Ozone versus room air in lungs of lean C57BL/6J mice, positive-mode metabolites

Female wild-type C57BL/6J mice breathed 2 ppm ozone or room air for 3 hours. Their lungs were collected 24 hours later, with blood flushed out by saline perfusion, and profiled by untargeted metabolomics. Ozone is a reactive oxidant gas that damages airway epithelium and triggers inflammation.

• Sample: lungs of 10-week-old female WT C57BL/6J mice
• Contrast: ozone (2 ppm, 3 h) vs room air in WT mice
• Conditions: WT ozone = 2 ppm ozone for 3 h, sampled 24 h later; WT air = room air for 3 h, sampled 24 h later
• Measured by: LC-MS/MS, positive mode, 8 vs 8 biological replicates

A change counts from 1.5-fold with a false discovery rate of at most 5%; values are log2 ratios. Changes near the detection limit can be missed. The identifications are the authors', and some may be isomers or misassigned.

Of 97 compounds compared, 5 were higher and 12 lower in “WT ozone” than in “WT air”.

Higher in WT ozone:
• Hydroxybutyrylcarnitine: +1.2
• Ophthalmic acid: +1.1
• Citrulline: +0.8
• gamma-Glutamylglutamine: +0.7
• Glutamine: +0.7

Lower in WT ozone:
• LPE 22:5: -1.8
• LPC 22:5: -1.7
• LPC 18:2: -1.7
• LPC 20:4: -1.7
• LPE 20:4: -1.6
• LPE 22:6: -1.6
• LPC 22:6: -1.4
• LPC 16:1: -1.2
• LPC 14:0: -1.1
• Stachydrine: -1.0
• Isovalerylcarnitine: -0.8
• 3-Ureidopropionic acid: -0.6

Polyunsaturated lysophospholipids, including LPC and LPE species with 20:4, 22:5 and 22:6 chains, are the largest decreases, at roughly 2.6- to 3.5-fold. Ophthalmic acid and gamma-glutamylglutamine, both linked to glutathione metabolism, rise. Citrulline also rises, and it is a by-product of nitric oxide synthase.